Proteins in human serum before elective surgery, sampled after induction of anaesthesia [1-282 of 564]

Serum was drawn from adult patients scheduled for elective surgery, mostly cardiac operations with or without cardiopulmonary bypass and orthopaedic procedures. The sample was taken just after general anaesthesia was induced and before the operation began, so it serves as each patient's baseline. Proteins were measured by label-free data-independent mass spectrometry.

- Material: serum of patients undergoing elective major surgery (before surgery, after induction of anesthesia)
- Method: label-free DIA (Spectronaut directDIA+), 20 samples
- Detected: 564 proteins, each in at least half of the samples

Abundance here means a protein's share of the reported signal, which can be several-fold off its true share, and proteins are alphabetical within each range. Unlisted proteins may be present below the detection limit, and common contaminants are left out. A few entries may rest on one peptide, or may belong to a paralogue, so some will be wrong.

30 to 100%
Gene	Protein id
ALB	P02768

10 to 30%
- Immunoglobulin gamma-1 heavy chain (P0DOX5)

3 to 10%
Gene or accession	Protein id
HP	P00738
IGLC2/IGLC3	P0DOY2
P0DOX2	P0DOX2
SERPINA1	P01009

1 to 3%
Gene or accession	Protein id
A2M	P01023
APOA1	P02647
C3	P01024
HPX	P02790
IGHA1	P01876
IGHG2	P01859
IGHM	P01871
IGKC	P01834
P0DOX7	P0DOX7
P0DOX8	P0DOX8
TF	P02787

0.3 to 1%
Gene	Protein id
AHSG	P02765
APOA2	P02652
C4A	P0C0L4
CLU	P10909
CP	P00450
IGHG4	P01861
IGHV3-7	P01780
IGKV2-29	A2NJV5
IGKV3-15	P01624
IGKV3-20	P01619
IGKV3D-11/IGKV3-11	A0A0A0MRZ8
IGKV3D-20	A0A0C4DH25
IGKV4-1	P06312
ITIH2	P19823
ITIH4	Q14624
KNG1	P01042
ORM1	P02763
SERPINA3	P01011
SERPING1	P05155
VTN	P04004

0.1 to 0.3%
Gene	Protein id
A1BG	P04217
AFM	P43652
AMBP	P02760
APCS	P02743
APOB	P04114
APOC1	P02654
APOE	P02649
APOH	P02749
C1QB	P02746
C1QC	P02747
C4BPA	P04003
C9	P02748
CFB	P00751
CFH	P08603
F2	P00734
FN1	P02751
GC	P02774
GSN	P06396
HBA1	P69905
HBB	P68871
HRG	P04196
IGHG3	P01860
IGHV3-72	A0A0B4J1Y9
IGHV3-74	A0A0B4J1X5
IGLC7	A0M8Q6
IGLV1-47	P01700
ITIH1	P19827
ORM2	P19652
PLG	P00747
PON1	P27169
SAA4	P35542
SERPINC1	P01008
SERPIND1	P05546
TTR	P02766

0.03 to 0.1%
Gene	Protein id
AGT	P01019
APOA4	P06727
APOC3	P02656
APOD	P05090
APOL1	O14791
APOM	O95445
AZGP1	P25311
BNC2	Q6ZN30
C18orf63	Q68DL7
C1R	P00736
C1RL	Q9NZP8
C1S	P09871
C4B	P0C0L5
C5	P01031
C6	P13671
C7	P10643
C8A	P07357
C8B	P07358
CD5L	O43866
CFD	P00746
CFI	P05156
F12	P00748
GPX3	P22352
HPR	P00739
IGHV3-30/IGHV3-30-5	P01768
IGHV3-49	A0A0A0MS15
IGHV3-64D	A0A0J9YX35
IGHV3-9/IGHV3-43D	P01782
IGHV4-30-2	A0A087WSY4
IGHV4-34	P06331
IGHV6-1	A0A0B4J1U7
IGKV1-5	P01602
IGKV1D-33/IGKV1-33	P01593
IGKV2D-24/IGKV2-24	A0A075B6R9
IGKV3D-15	A0A087WSY6
IGLV1-51	P01701
IGLV2-8	P01709
IGLV3-9	A0A075B6K5
IGLV7-43	P04211
ITIH3	Q06033
JCHAIN	P01591
LUM	P51884
MMP16	P51512
P0DOX3	P0DOX3
PF4/PF4V1	P02776
PGLYRP2	Q96PD5
PPBP	P02775
PROS1	P07225
RBP4	P02753
SERPINA4	P29622
SERPINA7	P05543
SERPINF1	P36955
SERPINF2	P08697
THBS1	P07996

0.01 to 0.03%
Gene name	Accession
ABCA1	O95477
ADARB1	P78563
ALDOA	P04075
APOC4	P55056
ATRN	O75882
BTD	P43251
C2	P06681
C4BPB	P20851
C8G	P07360
CHST9	Q7L1S5
CLEC3B	P05452
CNDP1	Q96KN2
CPB2	Q96IY4
CPN1	P15169
CPN2	P22792
F10	P00742
F9	P00740
FBLN1	P23142
FCN3	O75636
FETUB	Q9UGM5
FGA	P02671
GALE	Q14376
GPLD1	P80108
HABP2	Q14520
IGFALS	P35858
IGHV2-26	A0A0B4J1V2
IGHV2-70D	A0A0C4DH43
IGHV3-38	A0A0C4DH36
IGHV3-64	A0A075B6Q5
IGHV4-28	A0A0C4DH34
IGHV5-10-1	A0A0J9YXX1
IGHV5-51	A0A0C4DH38
IGKJ1	A0A0A0MT89
IGKV1-12/IGKV1D-12	A0A0C4DH73
IGKV1-17	P01599
IGKV1-8	A0A0C4DH67
IGKV2-28/IGKV2D-28	A0A075B6P5
IGLV1-40	P01703
IGLV2-11	P01706
IGLV2-14	P01704
IGLV2-18	A0A075B6J9
IGLV3-10	A0A075B6K4
IGLV3-21	P80748
IGLV3-25	P01717
IGLV4-69	A0A075B6H9
IGLV8-61	A0A075B6I0
IGLV9-49	A0A0B4J1Y8
ITGAL	P20701
KLKB1	P03952
LBP	P18428
LGALS3BP	Q08380
LRG1	P02750
MTNAP1	Q9BSJ5
P0DOX4	P0DOX4
PAK6	Q9NQU5
PNPLA8	Q9NP80
RASIP1	Q5U651
RNH1	P13489
SELENOP	P49908
SERPINA6	P08185
SHBG	P04278
ST3GAL6	Q9Y274
VWF	P04275

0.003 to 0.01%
Gene	Accession
ABCG5	Q9H222
ACTB/ACTG1	P60709
ADH5	P11766
ADIPOQ	Q15848
APMAP	Q9HDC9
APOC2	P02655
BCHE	P06276
BCOR	Q6W2J9
CAMP	P49913
CCIN	Q13939
CD14	P08571
CDH5	P33151
CFHR2	P36980
CFHR4	Q92496
CLCN6	P51797
COLGALT1	Q8NBJ5
CST3	P01034
ERVS71-1	P61550
F11	P03951
F13A1	P00488
F13B	P05160
F5	P12259
FCGBP	Q9Y6R7
FCGR3A	P08637
FCN2	Q15485
FRMPD1	Q5SYB0
GP5	P40197
HBD	P02042
HGFAC	Q04756
IGFBP3	P17936
IGHD	P01880
IGHV1-18	A0A0C4DH31
IGHV1-2	P23083
IGHV1-24	A0A0C4DH33
IGHV1-3	A0A0C4DH29
IGHV1-46	P01743
IGHV1-69	P01742
IGHV1-69D	A0A0B4J2H0
IGHV1-8	P0DP01
IGHV2-5	P01817
IGHV3-15	A0A0B4J1V0
IGHV3-38-3	P0DTE1
IGHV4-4	A0A075B6R2
IGKV1-16	P04430
IGKV1-27	A0A075B6S5
IGKV1-39/IGKV1D-39	P01597
IGKV1D-13/IGKV1-13	A0A0B4J2D9
IGKV1D-16	P01601
IGKV1D-8	A0A087WSZ0
IGKV2D-30	A0A075B6S6
IGKV6-21	A0A0C4DH24
IGKV6D-21	A0A0A0MT36
IGLV1-36	A0A0B4J1U3
IGLV2-23	P01705
IGLV2-33	A0A075B6J2
IGLV3-19	P01714
IGLV5-39	A0A0G2JS06
IGLV5-45	A0A087WSX0
IGLV6-57	P01721
IGLV7-46	A0A075B6I9
KIAA1958	Q8N8K9
LCAT	P04180
LPA	P08519
LYVE1	Q9Y5Y7
LYZ	P61626
MASP1	P48740
MASP2	O00187
MBL2	P11226
MEPE	Q9NQ76
MST1	P26927
N4BP2	Q86UW6
NDST3/NDST4	O95803
NUP210L	Q5VU65
PADI1	Q9ULC6
PCYOX1	Q9UHG3
PLTP	P55058
PRG4	Q92954
PROC	P04070
PROZ	P22891
PTGDS	P41222
PZP	P20742
QSOX1	O00391
RBBP9	O75884
SAE1	Q9UBE0
SELL	P14151
SERPINA10	Q9UK55
SERPINA5	P05154
SPATA22	Q8NHS9
SRGN	P10124
TGFBI	Q15582
TP53RK	Q96S44
U2AF2	P26368
WRAP73	Q9P2S5
YWHAZ	P63104

Values are each protein's share of the total signal, not absolute amounts. Albumin, immunoglobulin chains, haptoglobin, alpha-1-antitrypsin, transferrin and apolipoprotein A-I top the list, as expected for serum that was not depleted of abundant proteins. Complement factors, protease inhibitors and other liver-made carrier proteins follow. Haemoglobin chains account for a much smaller share than albumin, consistent with a small amount of red-cell lysis.